# Ndufa9 (NADH dehydrogenase [ubiquinone] 1 alpha subcomplex subunit 9, mitochondrial) in Rattus norvegicus

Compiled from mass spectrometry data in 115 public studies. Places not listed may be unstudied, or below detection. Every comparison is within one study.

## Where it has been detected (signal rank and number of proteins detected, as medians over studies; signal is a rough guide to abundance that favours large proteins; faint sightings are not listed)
• left ventricle; #87 of 5400 (1 study)
• heart ventricle; #110 of 2100 (1 study)
• heart left ventricle; #140 of 3300 (5 studies, 94 to 190)
• right ventricle; #130 of 3200 (2 studies, 130 to 140)
• kidney tubules; #230 of 5900 (1 study)
• right atrium; #230 of 5700 (1 study)
• left atrium; #230 of 5600 (1 study)
• spinal dorsal horn; #130 of 1700 (1 study)
• heart; #150 of 2100 (14 studies, middle half 110 to 200)
• glomerulus; #320 of 6200 (1 study)
• lateral septum; #270 of 3800 (1 study)
• trigeminal ganglion; #310 of 4800 (1 study)
• medial amygdala; #300 of 4500 (1 study)
• nucleus accumbens; #360 of 5900 (2 studies, 270 to 450)
• spermatocytes; #310 of 4300 (1 study)
• Sertoli cells; #330 of 4400 (1 study)
• spinal cord; #400 of 5500 (4 studies, 330 to 590)
• submandibular gland; #370 of 4700 (1 study)
• atrial cardiomyocytes; #380 of 4400 (1 study)
• gastrocnemius muscle; #120 of 400 (1 study)
• cochlea; #260 of 2000 (1 study)
• neocortex; #360 of 3300 (1 study)
• cerebral cortex; #390 of 3900 (1 study)
• plantaris muscle; #220 of 1100 (1 study)
• muscle; #250 of 1400 (1 study)
• frontal cortex; #520 of 5800 (2 studies, 260 to 770)
• spermatids; #440 of 4200 (1 study)
• hippocampus; #450 of 4000 (11 studies, middle half 290 to 560)
• cerebellar white matter; #510 of 4900 (1 study)
• brain; #440 of 3200 (9 studies, middle half 350 to 600)
• kidney; #510 of 4000 (6 studies, 270 to 840)
• cardiomyocyte-neuron co-culture; #400 of 2500 (1 study)
• cerebellum molecular layer; #600 of 5100 (1 study)
• prostate; #590 of 3900 (1 study)
• neurointermediate lobe of pituitary; #850 of 7400 (2 studies, 850 to 860)
• primary hepatocytes; #480 of 2200 (1 study)
• ovary; #510 of 2400 (1 study)
• cardiomyocytes; #620 of 3500 (4 studies, 210 to 800)
• INS-1E cells; #830 of 6300 (2 studies, 760 to 900)
• bone marrow mesenchymal stromal cells; #900 of 7300 (1 study)
• cultured neuronal cells; #850 of 6300 (1 study)
• skeletal muscle; #550 of 2600 (2 studies, 280 to 820)
• RCS cells; #630 of 3400 (1 study)
• primitive heart tube; #970 of 7100 (1 study)
• cortical neurons; #690 of 3300 (2 studies, 380 to 990)
• INS-1 832/13 cells; #710 of 3200 (1 study)
• liver; #730 of 3300 (13 studies, middle half 620 to 890)
• biotube graft; #500 of 1600 (1 study)
• medial prefrontal cortex; #880 of 4500 (1 study)
• oligodendrocyte precursor cells; #830 of 3400 (1 study)
• tibialis anterior muscle; #370 of 640 (1 study)
• INS-1 cells; #1100 of 5000 (1 study)
• heart primordium; #1300 of 7200 (1 study)
• cardiac fibroblasts; #870 of 2800 (1 study)
• R28 cells; #1100 of 4200 (1 study)
• astrocytes; #1000 of 3700 (1 study)
• C6 cells; #710 of 1300 (1 study)
• colon; #840 of 1800 (1 study)
• lung; #1400 of 5100 (3 studies, 1100 to 3000)
• NR8383 macrophages; #850 of 1300 (1 study)
• NR8383 cells; #1800 of 6000 (1 study)
• testis; #1300 of 3000 (4 studies, 980 to 2600)
• visual cortex; #1100 of 1900 (1 study)
• thymus; #1600 of 3800 (1 study)
• PC12 cells; #2000 of 3600 (1 study)
• spleen; #1800 of 2600 (1 study)

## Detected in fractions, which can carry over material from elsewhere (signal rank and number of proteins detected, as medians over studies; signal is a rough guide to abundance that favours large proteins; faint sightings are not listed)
• right ventricle, mitochondria; #50 of 2500 (1 study)
• hippocampus, synaptosomes; #67 of 2100 (1 study)
• frontal cortex, synaptosomes; #150 of 6700 (1 study)
• INS-1E cells, nucleus; #210 of 9300 (1 study)
• heart, mitochondria; #61 of 790 (1 study)
• kidney, mitochondria; #73 of 810 (1 study)
• prefrontal cortex, synaptosomes; #120 of 1800 (1 study)
• striatum, membranes; #250 of 2400 (1 study)
• hippocampus, synaptoneurosomes; #320 of 3800 (1 study)
• INS-1E cells, membranes; #580 of 9300 (1 study)
• cultured neurons, membranes; #300 of 2300 (1 study)
• liver, microsomes; #580 of 5400 (1 study)
• spermatids, manchette; #380 of 1700 (1 study)
• cardiomyocytes, membranes and myofilaments; #440 of 1500 (1 study)
• L6 myoblasts, membranes; #980 of 6200 (1 study)

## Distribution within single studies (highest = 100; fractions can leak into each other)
• left ventricle 100, right ventricle 59, left atrium 28, right atrium 25
• heart 100, skeletal muscle 56, brain 37, kidney 28, down to spleen 2
• kidney 100, skeletal muscle 77, testis 18, lung 13
• brain 100, kidney 88, liver 46, testis 36
• fractions of INS-1E cells: nucleus 100, membranes 21, whole 14, cytoplasm 1

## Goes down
• angiotumoroid (tumor cells plus microvascular fragments) vs tumor cell spheroid, in angiotumoroids of primary rat breast tumor cells co-cultured with adipose-derived microvascular fragments in low-attachment culture vs spheroids of primary rat breast tumor cells grown in low-attachment culture: 5.3× (n=4)
• angiotumoroid (tumor cells plus microvascular fragments) vs microvascular fragment spheroid, in angiotumoroids of primary rat breast tumor cells co-cultured with adipose-derived microvascular fragments in low-attachment culture vs spheroids of rat adipose-derived microvascular fragments grown in low-attachment culture: 2.3× (n=4)

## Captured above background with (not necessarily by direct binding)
• PDE2A2-mCherry pull-down vs mCherry alone, in RFP-Trap pull-downs from neonatal rat ventricular myocytes: 2.3× (n=3)

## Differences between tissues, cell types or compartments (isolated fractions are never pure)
• brain vs liver, in Rattus norvegicus: 2.2× higher (n=3)
• cardiac fibroblasts vs cardiomyocytes, in Rattus norvegicus: 3× lower (n=3)
• cytoplasm vs total lysate, in Rattus norvegicus INS-1E cells: 81× lower (n=3)
• nucleus vs total lysate, in Rattus norvegicus INS-1E cells: 6.6× higher (n=3)
• kidney vs lung, in Rattus norvegicus: 8.4× higher (n=8, technical repeats)
• kidney vs liver, in Rattus norvegicus: 1.9× higher (n=3)
• tubules vs glomeruli, after ex vivo perifusion, in Rattus norvegicus: 1.9× higher (n=3)
• left atrium vs left ventricle, in heart tissue of rats: 3.6× lower (n=3)
• liver vs brain, in Rattus norvegicus: 4.2× lower (n=8, technical repeats)
• lung vs kidney, in Rattus norvegicus: 8× lower (n=4)
• skeletal muscle vs liver, both fresh frozen, in Rattus norvegicus: 4× higher (n=4)
• right atrium vs right ventricle, in heart tissue of rats: 2.4× lower (n=3)
• testis vs liver, both fresh frozen, in Rattus norvegicus: 1.5× lower (n=4)
• testis vs kidney, in Rattus norvegicus: 5.4× lower (n=4)